IGLV3-19 (Immunoglobulin lambda variable 3-19) in Homo sapiens

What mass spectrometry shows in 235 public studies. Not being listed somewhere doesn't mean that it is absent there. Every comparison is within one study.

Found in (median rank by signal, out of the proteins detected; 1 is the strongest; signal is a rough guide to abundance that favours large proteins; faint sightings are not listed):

- aortic valve [no. 210 of 3800 (1 study)]
- surgical drain fluid [no. 140 of 1700 (1 study)]
- tear fluid [no. 180 of 2400 (5 studies, 98 to 1200)]
- drain fluid [no. 150 of 1500 (1 study)]
- nasal secretions [no. 160 of 1400 (1 study)]
- dermal interstitial fluid [no. 160 of 900 (1 study)]
- follicular fluid [no. 130 of 590 (2 studies, 110 to 140)]
- blood serum [no. 120 of 350 (26 studies, middle half 100 to 150)]
- cerebrospinal fluid (Homo sapiens with Streptococcus pneumoniae) [no. 88 of 160 (1 study)]
- blood plasma (Homo sapiens with Severe acute respiratory syndrome coronavirus 2) [no. 120 of 290 (1 study)]
- mural thrombus [no. 300 of 1700 (1 study)]
- blood plasma [no. 140 of 360 (53 studies, middle half 100 to 180)]
- saliva [no. 220 of 770 (7 studies, 140 to 390)]
- aqueous humor [no. 250 of 780 (5 studies, 100 to 490)]
- vitreous humor [no. 230 of 640 (3 studies, 170 to 420)]
- synovial fluid [no. 170 of 310 (3 studies, 94 to 230)]
- bronchoalveolar lavage fluid (Homo sapiens with Severe acute respiratory syndrome coronavirus 2) [no. 260 of 720 (1 study)]
- cerebrospinal fluid [no. 290 of 900 (18 studies, middle half 250 to 380)]
- colon submucosa/wall [no. 570 of 3000 (1 study)]
- saliva (microbial community with Homo sapiens) [no. 370 of 1100 (1 study)]
- urine [no. 430 of 1500 (7 studies, 190 to 540)]
- feces [no. 280 of 610 (1 study)]
- ocular surface [no. 470 of 1600 (1 study)]
- skull [no. 730 of 3300 (1 study)]
- sputum [no. 480 of 1400 (4 studies, 160 to 660)]
- tumor interstitial fluid [no. 620 of 2200 (1 study)]
- meninges [no. 740 of 3100 (1 study)]
- gastric tumor stroma [no. 530 of 1500 (1 study)]
- thoracic aorta [no. 1100 of 6800 (1 study)]
- bronchoalveolar lavage fluid [no. 590 of 1800 (3 studies, 170 to 1300)]
- intestine [no. 650 of 2200 (1 study)]
- blood [no. 360 of 640 (2 studies, 350 to 370)]
- amniotic fluid [no. 590 of 1700 (2 studies, 410 to 760)]
- sonicate fluid [no. 630 of 1900 (2 studies, 130 to 1100)]
- bile [no. 660 of 2000 (2 studies, 520 to 790)]
- urinary bladder [no. 990 of 4600 (1 study)]
- pancreatic tumor [no. 1100 of 5700 (2 studies, 1100 to 1200)]
- head and neck squamous cell carcinoma tumor [no. 1600 of 9200 (1 study)]
- articular cartilage [no. 1100 of 3800 (2 studies, 290 to 1900)]
- colon [no. 1200 of 4400 (5 studies, 590 to 3300)]
- lung [no. 1600 of 7300 (4 studies, 510 to 4100)]
- gingival crevicular fluid (Homo sapiens with microbial community) [no. 960 of 2500 (1 study)]
- olfactory mucosa [no. 1200 of 3300 (1 study)]
- seminal vesicle [no. 910 of 1800 (1 study)]
- tonsil [no. 1600 of 5000 (1 study)]
- anterior lens capsule [no. 1900 of 5500 (1 study)]
- skin [no. 1500 of 3400 (7 studies, 540 to 2800)]
- feces (microbial community with Homo sapiens) [no. 1100 of 1600 (1 study)]
- liver metastasis [no. 2300 of 7000 (1 study)]
- metastatic pancreatic ductal adenocarcinoma tumor [no. 2400 of 7000 (1 study)]
- colon mucosa [no. 2000 of 4600 (2 studies, 1900 to 2100)]
- uterine fluid [no. 1500 of 2400 (1 study)]
- colorectal tumor [no. 3000 of 10000 (1 study)]
- melanoma [no. 2400 of 6100 (2 studies, 980 to 3800)]
- carotid atherosclerotic plaque [no. 2100 of 4400 (1 study)]
- ovarian tumor [no. 2700 of 7300 (3 studies, 2100 to 3700)]
- lung tumor [no. 2300 of 5100 (4 studies, 1700 to 4300)]
- ovarian carcinoma [no. 2200 of 4400 (1 study)]
- breast [no. 2000 of 3600 (2 studies, 850 to 3100)]
- left ventricle [no. 2600 of 6200 (3 studies, 1200 to 3800)]
- infrarenal aorta [no. 1600 of 2300 (1 study)]
- myocardium [no. 1800 of 2800 (1 study)]
- vertebra [no. 3300 of 5700 (1 study)]
- liver [no. 3000 of 4900 (5 studies, 2200 to 3900)]
- thyroid gland [no. 2800 of 4000 (1 study)]
- pleura [no. 3300 of 5500 (1 study)]
- right atrium [no. 3400 of 5200 (1 study)]
- breast tumor [no. 4400 of 6700 (1 study)]
- medulloblastoma [no. 4900 of 7200 (1 study)]

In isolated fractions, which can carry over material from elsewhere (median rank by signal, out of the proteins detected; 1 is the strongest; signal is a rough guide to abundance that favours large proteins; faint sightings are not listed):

- ascites, soluble fraction [no. 82 of 380 (1 study)]
- saliva, extracellular vesicles [no. 140 of 900 (2 studies, 110 to 180)]
- urine, extracellular vesicles [no. 260 of 2800 (2 studies, 230 to 280)]
- kidney machine perfusate, depleted of abundant proteins [no. 130 of 600 (1 study)]
- blood plasma, extracellular vesicles [no. 140 of 740 (7 studies, 29 to 280)]
- blood plasma, depleted of abundant proteins [no. 390 of 2200 (3 studies, 320 to 480)]
- platelets, secretome [no. 450 of 1900 (1 study)]
- ascites, extracellular vesicles [no. 420 of 1600 (2 studies, 380 to 460)]

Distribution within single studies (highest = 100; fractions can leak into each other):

- fractions of blood plasma: whole 100, extracellular vesicles 89
- gastric tumor stroma 100, gastric tumor tissue 31, gastric tumor tissue immune cells 27

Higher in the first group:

- non-peripartum cardiomyopathy vs healthy donors — left ventricular myocardium of adult women — 2x (n=4)
- aneurysm tissue without thrombus vs control aorta — infrarenal abdominal aorta tissue from human adults — 3.8x (n=5)
- primary ciliary dyskinesia vs cystic fibrosis before therapy — sputum of adults and adolescents — 1.7x (n=29)
- primary ciliary dyskinesia vs cystic fibrosis on elexacaftor/tezacaftor/ivacaftor therapy — sputum of adults and adolescents — 1.9x (n=29)
- CKD stage 3 vs healthy controls — urine of adult people — 7.5x (n=6)
- CKD stage 5 vs healthy controls — urine of adult people — 12x (n=6)
- CKD stage 5 vs CKD stage 1 — urine of adult people — 8.1x (n=9)
- recipients 4 weeks after transplantation vs donors before transplantation — urine of people in living kidney transplantation — 5x (n=23)
- recipients 1 year after transplantation vs donors before transplantation — urine of people in living kidney transplantation — 5.8x (n=4)
- reconditioning with whole blood vs decellularized — tissue-engineered human veins — 5x (n=15)

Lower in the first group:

- adrenocortical tumour vs normal adrenal tissue — adrenal gland tissue from children — 2.2x (n=32)
- 4 months after COVID-19 vs acute phase — serum from human adults depleted of abundant proteins — 2.2x (n=16)
- 2 days after wounding vs 1 day after wounding — full-thickness skin biopsies from leg wounds of healthy older adults — 1.4x (n=14)

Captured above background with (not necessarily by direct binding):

- streptolysin O pull-down vs GFP alone, undiluted plasma — Strep-Tactin pull-downs from pooled human blood plasma — 2.7x (n=3, technical repeats)
- C5a peptidase pull-down vs GFP alone, undiluted plasma — Strep-Tactin pull-downs from pooled human blood plasma — 27x (n=3, technical repeats)
- streptolysin O pull-down vs GFP alone, plasma diluted to 50% — Strep-Tactin pull-downs from pooled human blood plasma — 2.4x (n=3, technical repeats)
- C5a peptidase pull-down vs GFP alone, plasma diluted to 50% — Strep-Tactin pull-downs from pooled human blood plasma — 25x (n=3, technical repeats)
- galectin-3 bead pull-down vs blocked control beads — pull-downs from human tear fluid — quantified only in Gal-3 beads (n=3)

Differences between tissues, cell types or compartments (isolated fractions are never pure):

- EV-rich SEC fraction vs bulk protein SEC fraction — Homo sapiens ascites — 6.7x lower (n=12)
- extracellular vesicles vs neat plasma — Homo sapiens blood plasma — quantified only in plasma EVs (n=2, technical repeats)
- tumor cell regions vs cancer-associated fibroblast regions — Homo sapiens — 3.2x lower (n=3)
- skull vs pelvis — Homo sapiens — 2.6x higher (n=15)
- whole adipose tissue vs stromal vascular fraction — Homo sapiens — 4.8x higher (n=7)